# TIPRL (TIP41-like protein) in Gallus gallus

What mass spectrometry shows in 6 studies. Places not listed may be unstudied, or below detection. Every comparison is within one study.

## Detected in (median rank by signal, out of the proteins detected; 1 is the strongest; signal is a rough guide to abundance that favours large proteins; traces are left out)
- DT40 cells — #1500 of 6100 (1 study)
- chondrogenic micromass culture — #1700 of 5900 (1 study)
- bursa of Fabricius (Gallus gallus with Reticuloendotheliosis virus) — #1700 of 5600 (1 study)
- liver — #1900 of 5300 (1 study)
- brain — #2200 of 6300 (1 study)
- midbrain — #2600 of 5800 (1 study)